**Gallus gallus CAMKK2, Protein kinase domain-containing protein**

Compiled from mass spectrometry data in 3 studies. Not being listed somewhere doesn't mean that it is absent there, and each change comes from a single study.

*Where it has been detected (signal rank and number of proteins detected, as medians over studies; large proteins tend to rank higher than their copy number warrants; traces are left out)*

- DT40 cells; #2600 of 6100 (1 study)
- brain; #2800 of 6300 (1 study)
- bursa of Fabricius (Gallus gallus with Reticuloendotheliosis virus); #3300 of 5600 (1 study)